# Alcohol dehydrogenase, NAD(P)-dependent (yqhD), Pseudomonas putida

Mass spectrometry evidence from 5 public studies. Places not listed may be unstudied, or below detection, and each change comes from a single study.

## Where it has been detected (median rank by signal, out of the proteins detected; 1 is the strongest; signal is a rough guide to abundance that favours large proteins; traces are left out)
• cultured cells — #1600 of 2600 (3 studies, 1300 to 1700)

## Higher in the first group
• p-coumarate added to D-alanine and L-malate vs D-alanine and L-malate alone, in engineered Pseudomonas putida KT2440 strain grown in M9 minimal medium: 2.6-fold (n=3)
• isoprenol vs no isoprenol, in Pseudomonas putida KT2440 strain HGL0496 cultured in M9 glucose medium: 6.6-fold (n=3)
• isoprenol vs no isoprenol, in Pseudomonas putida KT2440 strain HGL0500 cultured in M9 glucose medium: 3.2-fold (n=3)
• isoprenol vs no isoprenol, in Pseudomonas putida KT2440 strain HGL0638 cultured in M9 glucose medium: 5.2-fold (n=3)
• CRISPRi PP_0368+PP_0751+PP_0812 vs control strain, in Pseudomonas putida KT2440 CRISPRi strains engineered for isoprenol production: 2.3-fold (n=3)
• CRISPRi PP_0812+PP_2136 vs control strain, in Pseudomonas putida KT2440 CRISPRi strains engineered for isoprenol production: 2.5-fold (n=3)

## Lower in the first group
• CRISPRi PP_0368+PP_0751+PP_4189 vs control strain, in Pseudomonas putida KT2440 CRISPRi strains engineered for isoprenol production: 3.5-fold (n=3)